== MESD (LRP chaperone MESD) in Bos taurus ==

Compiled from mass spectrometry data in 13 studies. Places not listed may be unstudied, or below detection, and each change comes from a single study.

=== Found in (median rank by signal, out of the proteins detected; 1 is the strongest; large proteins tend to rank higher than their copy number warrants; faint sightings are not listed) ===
- myoblasts | no. 210 of 4800 (1 study)
- 4-6 cell embryo | no. 230 of 1600 (1 study)
- embryo | no. 380 of 1700 (1 study)
- 8-12 cell embryo | no. 370 of 1600 (1 study)
- cumulus cells | no. 450 of 2100 (1 study)
- testis | no. 720 of 4400 (1 study)
- granulosa cells | no. 950 of 4100 (1 study)
- anterior pituitary | no. 1100 of 3800 (1 study)
- arcuate nucleus | no. 1300 of 4300 (1 study)
- blastocyst | no. 970 of 2200 (2 studies, 740 to 1200)
- MDBK cells (Bos taurus with Caprine alphaherpesvirus 1) | no. 1400 of 3100 (1 study)
- rumen epithelium | no. 1400 of 3000 (1 study)
- MDBK cells | no. 1500 of 3100 (1 study)
- kidney | no. 1900 of 5200 (1 study)

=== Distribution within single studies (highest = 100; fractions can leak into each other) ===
- 4-6 cell embryo 100, 8-12 cell embryo 65, blastocyst 22

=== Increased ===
- estrous cycle day 8-12 vs day 5-7 — corpus luteum of German Fleckvieh dairy cows — 1.6× (n=8)